== WDR3 WD repeat-containing protein 3 in Homo sapiens (entries 1 to 242 of 727) ==

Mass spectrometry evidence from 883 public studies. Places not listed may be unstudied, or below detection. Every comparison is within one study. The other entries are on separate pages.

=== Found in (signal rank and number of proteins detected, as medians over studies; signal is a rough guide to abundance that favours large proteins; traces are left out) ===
- SK-BR-3 cells [no. 220 of 5600 (1 study)]
- MDA-MB-231-LM2 cells [no. 230 of 5600 (1 study)]
- D283 Med cells [no. 460 of 9600 (1 study)]
- cultured breast cell line [no. 470 of 6900 (1 study)]
- fibroblasts (Homo sapiens with Human betaherpesvirus 5) [no. 510 of 6900 (1 study)]
- TIG-3 cells [no. 510 of 6700 (1 study)]
- NALM-6 cells [no. 600 of 8100 (1 study)]
- NCI-H1568 cells [no. 600 of 7200 (1 study)]
- N/TERT-1 keratinocytes [no. 610 of 6900 (1 study)]
- KYSE-270 cells [no. 670 of 8300 (1 study)]
- SF188 cells [no. 410 of 2800 (1 study)]
- RT-112 cells [no. 400 of 2600 (1 study)]
- low-grade serous ovarian cancer cells [no. 460 of 3400 (1 study)]
- MEL202 R625G-DEG cells [no. 730 of 7900 (1 study)]
- urothelial tumoroids [no. 550 of 3800 (1 study)]
- OV231 cells [no. 760 of 7200 (1 study)]
- PSN1 cells [no. 880 of 8900 (1 study)]
- SU.86.86 cells [no. 830 of 7900 (1 study)]
- urothelial cells (Homo sapiens with BK polyomavirus) [no. 820 of 7500 (1 study)]
- Huh7 cells (Homo sapiens with MERS coronavirus) [no. 790 of 6900 (1 study)]
- acute myeloid leukemia cells [no. 630 of 4300 (1 study)]
- 293T cells (Homo sapiens with Severe acute respiratory syndrome coronavirus 2) [no. 850 of 7600 (1 study)]
- SNU-C5 cells (Homo sapiens with Escherichia coli) [no. 930 of 9100 (1 study)]
- cultured cancer cells [no. 920 of 8300 (1 study)]
- VM-Cub-1 cells [no. 500 of 2400 (1 study)]
- urothelial cells [no. 880 of 7500 (1 study)]
- LM2 cells [no. 880 of 7400 (1 study)]
- Flp-In 293 cells [no. 900 of 7700 (1 study)]
- cervical squamous cell carcinoma cells [no. 820 of 6300 (1 study)]
- HCCLM3 cells [no. 800 of 5800 (1 study)]
- JeKo-1 cells [no. 780 of 5500 (1 study)]
- 1321N1 cells [no. 1100 of 11000 (1 study)]
- THP-1 macrophages (Homo sapiens with Vaccinia virus) [no. 900 of 7200 (1 study)]
- HMy2.C1R cells [no. 940 of 7700 (1 study)]
- prostate cancer cells [no. 900 of 7100 (3 studies, 790 to 2100)]
- A549 cells (Homo sapiens with Human adenovirus C serotype 5) [no. 810 of 5600 (1 study)]
- SNU-C5 cells [no. 980 of 8000 (1 study)]
- RCC4 cells [no. 900 of 6300 (1 study)]
- giant cell tumor of bone cells [no. 950 of 7000 (1 study)]
- proximal tubular epithelial cells [no. 910 of 6400 (1 study)]
- renal proximal tubular epithelial cells (Homo sapiens with BK polyomavirus) [no. 990 of 7500 (1 study)]
- HaCaT cells (Homo sapiens with Human alphaherpesvirus 1) [no. 870 of 5800 (1 study)]
- Flp-In T-REx 293 cells [no. 1100 of 8300 (1 study)]
- renal proximal tubular epithelial cells [no. 1000 of 7500 (1 study)]
- HL-60 cells [no. 890 of 5500 (4 studies, 460 to 1400)]
- SCaBER cells [no. 880 of 5400 (1 study)]
- SK-N-BE(2) cells (Homo sapiens with Human alphaherpesvirus 3) [no. 910 of 5600 (1 study)]
- trophectoderm-like cells [no. 1100 of 8600 (1 study)]
- 293T cells [no. 890 of 5400 (2 studies, 830 to 950)]
- embryonic stem cells [no. 1100 of 7200 (5 studies, 550 to 3800)]
- GP2d cells [no. 980 of 6200 (1 study)]
- T2 cells [no. 870 of 4700 (1 study)]
- SUM159PT cells [no. 950 of 5600 (5 studies, 320 to 1700)]
- TEX cells [no. 1000 of 6800 (1 study)]
- urothelial tumor cells [no. 790 of 3700 (1 study)]
- Burkitt lymphoma tumor [no. 900 of 4900 (1 study)]
- Huh7 cells (Homo sapiens with Severe acute respiratory syndrome coronavirus 2) [no. 1100 of 7600 (1 study)]
- OVCAR-3 cells [no. 1200 of 8700 (2 studies, 780 to 1700)]
- U1 cells (Homo sapiens with Human immunodeficiency virus 1) [no. 1100 of 6400 (1 study)]
- RC-K8 cells [no. 1200 of 7800 (1 study)]
- stem cell-derived cerebral organoids [no. 990 of 5600 (1 study)]
- LS180 cells [no. 1400 of 11000 (1 study)]
- MEG-01 cells [no. 1100 of 7300 (2 studies)]
- T-REx-293 cells [no. 1100 of 7100 (2 studies, 1000 to 1200)]
- SUIT-2.028 cells [no. 560 of 1700 (1 study)]
- osteosarcoma cells [no. 1100 of 7100 (1 study)]
- PC-3 and PC-3M cells [no. 700 of 2600 (1 study)]
- UM-UC-3 cells [no. 890 of 4100 (2 studies, 630 to 1100)]
- U937 cells [no. 1100 of 5800 (5 studies, 730 to 2000)]
- SK-MEL-2 cells [no. 1100 of 6600 (1 study)]
- pluripotent stem cells [no. 1100 of 5600 (1 study)]
- KCNR cells [no. 1300 of 8700 (1 study)]
- HPNE cells [no. 1000 of 4900 (1 study)]
- OMM2.3 cells [no. 840 of 3300 (1 study)]
- HAP1 cells [no. 1200 of 7000 (12 studies, middle half 1000 to 1700)]
- HFFF-TERT fibroblasts (Homo sapiens with Human betaherpesvirus 5) [no. 1300 of 7000 (2 studies, 980 to 1500)]
- BE(2)-C cells [no. 1100 of 5400 (2 studies)]
- fibroblasts (Homo sapiens with human cytomegalovirus) [no. 1200 of 6600 (1 study)]
- BT-20 cells [no. 1400 of 8100 (1 study)]
- PEO1 cells [no. 1200 of 6300 (1 study)]
- dermal microvascular endothelial cells [no. 1300 of 6700 (2 studies, 1000 to 1500)]
- tumor pericytes [no. 1200 of 5600 (1 study)]
- MIA PaCa-2 cells [no. 1200 of 5600 (10 studies, middle half 970 to 1300)]
- OV81.2 cells [no. 1300 of 7200 (1 study)]
- neuroblastoma cells [no. 980 of 3800 (1 study)]
- LS1034 cells [no. 1400 of 7900 (1 study)]
- fibroblasts [no. 1300 of 7000 (4 studies, 760 to 1500)]
- RKO cells [no. 1200 of 5600 (8 studies, middle half 1100 to 1400)]
- A375R cells [no. 1200 of 5600 (1 study)]
- HMC3 cells [no. 1500 of 8100 (2 studies, 1400 to 1500)]
- 1BR3-hTERT cells [no. 1400 of 7400 (1 study)]
- A549 cells (Homo sapiens with Simian adenovirus Y25 with Severe acute respiratory syndrome coronavirus 2) [no. 1300 of 6400 (1 study)]
- HCT116 cells [no. 1200 of 5300 (33 studies, middle half 910 to 1400)]
- naive pluripotent stem cells [no. 1100 of 4300 (1 study)]
- Mast97 cells [no. 1600 of 8700 (1 study)]
- LUHMES cells [no. 1200 of 4700 (2 studies, 800 to 1500)]
- CHME3 cells [no. 1000 of 3800 (1 study)]
- NLF cells [no. 1000 of 3600 (1 study)]
- RPMI-8226 cells [no. 1300 of 6200 (2 studies, 880 to 1800)]
- K562 cells [no. 1300 of 6100 (21 studies, middle half 950 to 1900)]
- A431 cells [no. 1500 of 8000 (2 studies, 1400 to 1700)]
- A549-ACE2 cells [no. 1300 of 5700 (3 studies, 1300 to 3900)]
- fibroblasts (Homo sapiens with Murine respirovirus) [no. 1500 of 7300 (1 study)]
- NB1 cells [no. 1600 of 8300 (2 studies, 1000 to 2200)]
- prostate tumor orthograft (Homo sapiens with Mus musculus) [no. 950 of 3000 (1 study)]
- LPS141 cells [no. 1400 of 6600 (1 study)]
- SK-MEL-28 cells [no. 1500 of 7000 (2 studies, 1100 to 1800)]
- SiHa cells (Homo sapiens with Human papillomavirus type 16) [no. 1100 of 3900 (1 study)]
- iPS cells [no. 1000 of 3400 (5 studies, 860 to 2200)]
- MAST109 cells [no. 1700 of 8700 (1 study)]
- HFFF2 cells (Homo sapiens with Human betaherpesvirus 5) [no. 1500 of 6800 (1 study)]
- Hep3B2.1-7 cells [no. 1400 of 6600 (1 study)]
- HBLAK cells [no. 880 of 2400 (1 study)]
- A2780 cells [no. 1500 of 7300 (3 studies, 1500 to 2000)]
- JJN-3 cells [no. 1600 of 8400 (1 study)]
- SK-MEL-147 cells [no. 1600 of 8000 (1 study)]
- HFFF-TERT fibroblasts (Homo sapiens with human cytomegalovirus) [no. 1400 of 5800 (1 study)]
- SH-SY5Y cells [no. 1600 of 7500 (13 studies, middle half 1300 to 1800)]
- U-87 MG cells [no. 1600 of 7400 (3 studies, 920 to 2000)]
- ARPE-19 cells [no. 1600 of 8300 (1 study)]
- induced pluripotent stem cells [no. 1600 of 7300 (17 studies, middle half 1000 to 2200)]
- HSC-6 cells [no. 1000 of 3200 (1 study)]
- LGG275 astrocytoma cells [no. 1300 of 5300 (1 study)]
- AML cells [no. 1400 of 5800 (4 studies, 730 to 2100)]
- COR-L24 cells [no. 1700 of 8500 (1 study)]
- U2OS cells [no. 1300 of 5200 (16 studies, middle half 830 to 1700)]
- HPAF-II cells [no. 1300 of 4900 (1 study)]
- ME-1 cells [no. 1400 of 5800 (1 study)]
- SD-1 cells [no. 1400 of 5700 (1 study)]
- SNU-423 cells [no. 1500 of 6600 (1 study)]
- HFFF-TERT fibroblasts (Homo sapiens with Vaccinia virus) [no. 1500 of 6900 (2 studies, 1300 to 1800)]
- LM3 cells [no. 1300 of 5300 (1 study)]
- NBL-S cells [no. 1200 of 3900 (1 study)]
- HFFF-TERT fibroblasts [no. 1500 of 6900 (2 studies, 1300 to 1800)]
- iPSC-derived neural cells [no. 1700 of 8300 (1 study)]
- A549-ACE2 cells (Homo sapiens with Severe acute respiratory syndrome coronavirus 2) [no. 1400 of 5700 (3 studies, 1400 to 4000)]
- iPSC-derived cardiac cells [no. 1500 of 6800 (1 study)]
- NIH:OVCAR-3 cells [no. 1300 of 4900 (1 study)]
- A375 cells [no. 1500 of 6000 (13 studies, middle half 1100 to 2000)]
- SW1463 cells [no. 1700 of 8600 (1 study)]
- OCI-Ly1 cells [no. 1700 of 7900 (1 study)]
- cancer cell lines [no. 1600 of 6900 (2 studies, 1100 to 2000)]
- A-498 cells [no. 1400 of 5300 (2 studies, 960 to 1800)]
- BT-549 cells [no. 1600 of 7000 (3 studies, 1200 to 2000)]
- HEK293T cells [no. 1400 of 5600 (37 studies, middle half 1100 to 2000)]
- NCI-H929 cells [no. 1800 of 8500 (1 study)]
- OKF6/TERT1 cells [no. 1200 of 4100 (1 study)]
- MCF7 and T47D cells [no. 1600 of 7400 (1 study)]
- MO3.13 cells [no. 1100 of 3200 (1 study)]
- QBI-293 cells [no. 1600 of 7000 (1 study)]
- T-ALL cells [no. 1300 of 4800 (2 studies, 760 to 1900)]
- KG-1 cells [no. 1500 of 6000 (1 study)]
- H441 cells [no. 1700 of 7600 (3 studies, 1200 to 2600)]
- peripheral blood AML blasts [no. 1500 of 5500 (1 study)]
- SW480 and SW620 cells [no. 1200 of 3700 (1 study)]
- A673 cells [no. 1500 of 5900 (2 studies, 720 to 2300)]
- SEM cells [no. 1800 of 8100 (1 study)]
- SK-N-BE(2)-C cells [no. 1400 of 4700 (1 study)]
- T24 cells [no. 1700 of 7700 (2 studies, 870 to 2600)]
- LNCaP cells [no. 1600 of 6300 (5 studies, 1200 to 3300)]
- EA.hy926 cells [no. 1800 of 7900 (2 studies, 1300 to 2200)]
- Jurkat cells [no. 1600 of 6200 (17 studies, middle half 1300 to 2100)]
- Huh7 cells (Homo sapiens with SARS coronavirus) [no. 1600 of 6500 (1 study)]
- Calu-3 cells [no. 1700 of 7400 (2 studies, 1400 to 2000)]
- MDA-MB-468 cells [no. 1500 of 5600 (5 studies, 240 to 2200)]
- GAMG cells [no. 1700 of 7000 (2 studies, 1500 to 1800)]
- HPAC cells [no. 1600 of 6100 (1 study)]
- imBMEP-A cells [no. 1200 of 3500 (1 study)]
- A549 cells (Homo sapiens with Influenza A virus) [no. 1700 of 7100 (4 studies, 1000 to 2400)]
- KBM-7 cells [no. 1800 of 7500 (1 study)]
- gastric cancer cell lines [no. 1800 of 7500 (1 study)]
- HEL92.1.7 cells [no. 1500 of 5800 (1 study)]
- Caco-2 cells [no. 1600 of 5900 (2 studies, 1200 to 2000)]
- RD cells [no. 1800 of 7700 (2 studies, 1600 to 2000)]
- OCI-AML2 cells [no. 1500 of 5200 (2 studies, 980 to 2000)]
- SW620 cells [no. 1600 of 6500 (5 studies, 630 to 2000)]
- H1975 cells [no. 1100 of 3000 (1 study)]
- peripheral blood leukemia cells [no. 1500 of 5600 (3 studies, 1500 to 1600)]
- PLB-985 cells [no. 1600 of 5900 (1 study)]
- UT-7 cells [no. 1600 of 5900 (1 study)]
- Patu-T cells [no. 1100 of 2800 (1 study)]
- colorectal cancer organoids [no. 1600 of 6200 (3 studies, 1500 to 2000)]
- HEK293 Flp-In cells [no. 1900 of 8400 (1 study)]
- SW1710 cells [no. 1000 of 2500 (1 study)]
- pancreatic cancer cells [no. 1600 of 6300 (3 studies, 620 to 2000)]
- SCC-25 cells [no. 1200 of 3300 (1 study)]
- MelJuSo cells [no. 1500 of 5000 (2 studies, 1200 to 1800)]
- RH36 cells [no. 1400 of 4300 (1 study)]
- HEK293 cells [no. 1600 of 6100 (43 studies, middle half 1100 to 2000)]
- TT cells [no. 1900 of 8100 (1 study)]
- Calu-3 cells (Homo sapiens with Severe acute respiratory syndrome coronavirus 2) [no. 1800 of 7400 (4 studies, 740 to 2400)]
- ES-2 cells [no. 1500 of 4800 (1 study)]
- SW480 cells [no. 1700 of 6700 (8 studies, middle half 1300 to 2200)]
- PC-3 cells [no. 1700 of 6600 (8 studies, middle half 1600 to 2000)]
- THP-1 cells (Homo sapiens with Semliki Forest virus) [no. 1500 of 4900 (1 study)]
- iPSC-derived cardiomyocytes [no. 2000 of 8600 (2 studies, 1100 to 2900)]
- SW1990 cells [no. 1800 of 7000 (1 study)]
- H460 cells [no. 1500 of 4800 (2 studies, 720 to 2300)]
- VCaP cells [no. 1800 of 7100 (1 study)]
- KM12 cells [no. 1600 of 5500 (2 studies, 1200 to 2000)]
- Panc-1 cells [no. 1800 of 6600 (5 studies, 1600 to 3200)]
- N/TERT keratinocytes [no. 1500 of 4700 (1 study)]
- 1411H cells [no. 1000 of 2100 (1 study)]
- SeAx cells [no. 1300 of 3500 (1 study)]
- KMS-34 cells [no. 1500 of 4700 (1 study)]
- pleura [no. 1600 of 5500 (1 study)]
- MCF10A cells [no. 1800 of 6300 (7 studies, 220 to 2300)]
- ovarian clear cell carcinoma cells [no. 1700 of 6100 (1 study)]
- CD4+ T cells [no. 1900 of 7700 (2 studies, 680 to 3200)]
- glioblastoma cells [no. 1600 of 5200 (2 studies, 1100 to 2100)]
- RMG-1 cells [no. 1100 of 2500 (1 study)]
- colon cancer cells [no. 1700 of 6100 (1 study)]
- DAOY cells [no. 1700 of 5900 (2 studies, 580 to 2800)]
- ML-2 cells [no. 1700 of 5800 (1 study)]
- SIG-M5 cells [no. 1700 of 5800 (1 study)]
- HepAD38 cells [no. 1500 of 4400 (1 study)]
- SKM-1 cells [no. 1700 of 6000 (1 study)]
- LN-18 cells [no. 1100 of 2300 (1 study)]
- HEK293T cells (Homo sapiens with Severe acute respiratory syndrome coronavirus 2) [no. 1600 of 5200 (1 study)]
- SK-N-BE(2) cells [no. 1800 of 6600 (2 studies, 790 to 2800)]
- EOL-1 cells [no. 1700 of 5900 (1 study)]
- KM12SM cells [no. 1800 of 6700 (1 study)]
- BLM cells [no. 2000 of 7700 (1 study)]
- Hs 578T cells [no. 1700 of 5600 (2 studies, 1400 to 2000)]
- WM239A cells [no. 1900 of 7200 (1 study)]
- CCRF-CEM cells [no. 1400 of 3600 (1 study)]
- hTERT RPE-1 cells [no. 2000 of 7800 (2 studies, 940 to 3100)]
- BxPC-3 cells [no. 1300 of 3400 (2 studies)]
- P12-ICHIKAWA cells [no. 1300 of 3300 (1 study)]
- OCI-AML5 cells [no. 1800 of 5900 (1 study)]
- H4 cells [no. 1600 of 5100 (1 study)]
- valve interstitial cells [no. 2000 of 7600 (1 study)]
- NB4 cells [no. 1800 of 6000 (1 study)]
- Panc 10.05 cells [no. 1700 of 5500 (1 study)]
- HD-MB03 cells [no. 1500 of 4300 (2 studies, 1300 to 1700)]
- NCI-H1975 cells [no. 1700 of 5500 (2 studies, 1500 to 1900)]
- luminal progenitor cells [no. 1800 of 5800 (1 study)]
- C-33 A cells [no. 860 of 1400 (1 study)]
- AML blasts [no. 1800 of 5800 (2 studies, 1600 to 2000)]
- MDA-MB-231 cells [no. 1700 of 5100 (27 studies, middle half 1200 to 2000)]
- LS174T cells [no. 1600 of 4700 (2 studies)]
- SKOV3-IP1 cells [no. 1900 of 6300 (1 study)]